== Homo sapiens TNFRSF13B – Tumor necrosis factor receptor superfamily member 13B [O14836] ==

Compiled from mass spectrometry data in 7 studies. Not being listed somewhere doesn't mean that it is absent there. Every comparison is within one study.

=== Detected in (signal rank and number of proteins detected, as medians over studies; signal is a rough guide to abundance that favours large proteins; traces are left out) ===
- SD-1 cells  #3600 of 5700 (1 study)
- MM.1S cells  #5000 of 8300 (1 study)
- JJN-3 cells  #5500 of 8400 (1 study)

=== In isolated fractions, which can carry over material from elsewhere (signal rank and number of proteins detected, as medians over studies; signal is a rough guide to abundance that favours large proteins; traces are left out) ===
- EBV B lymphoblastoid cells, cell surface  #680 of 2700 (1 study)

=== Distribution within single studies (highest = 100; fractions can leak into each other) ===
- EBV B lymphoblastoid cells cell surface 100
- CCRF-SB cells 100, COG-LL-356h cells 85, MN-60 cells 50, KOPN-8 cells 35, down to Jurkat cells 2

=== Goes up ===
- primary B cells isolated from human peripheral blood and cultured | EBV infection (2 days) vs uninfected | 3-fold (n=3)

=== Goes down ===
- human MM.1S multiple myeloma cells | E14 (1 µM, 18 h) vs DMSO | 2.4-fold (n=4)

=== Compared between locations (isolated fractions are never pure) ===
- Homo sapiens cell surface | RS4;11 B-ALL cells vs EBV B lymphoblastoid cells | quantified only in EBV B cells (n=3)